== XP_040511027.1 – 26S proteasome non-ATPase regulatory subunit 8 isoform X1, Gallus gallus ==

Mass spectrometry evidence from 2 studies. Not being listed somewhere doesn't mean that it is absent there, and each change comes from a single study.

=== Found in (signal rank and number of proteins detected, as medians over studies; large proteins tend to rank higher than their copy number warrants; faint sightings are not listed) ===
• DF-1 cells (Gallus gallus with Infectious bursal disease virus)  rank 370 of 2900 (1 study)
• DF-1 cells  rank 430 of 2800 (1 study)
• egg tooth  rank 460 of 1400 (1 study)
• upper beak epithelium  rank 480 of 1500 (1 study)